## Elongation factor P (efp) in Flavobacterium johnsoniae

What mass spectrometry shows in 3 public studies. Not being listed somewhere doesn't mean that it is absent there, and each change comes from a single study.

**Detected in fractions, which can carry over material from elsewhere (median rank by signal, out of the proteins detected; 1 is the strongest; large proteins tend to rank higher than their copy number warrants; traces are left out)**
- cultured cells, soluble fraction [rank 380 of 2400 (1 study)]
- cultured cells, outer membrane [rank 350 of 1800 (1 study)]
- cultured cells, membranes [rank 480 of 1600 (1 study)]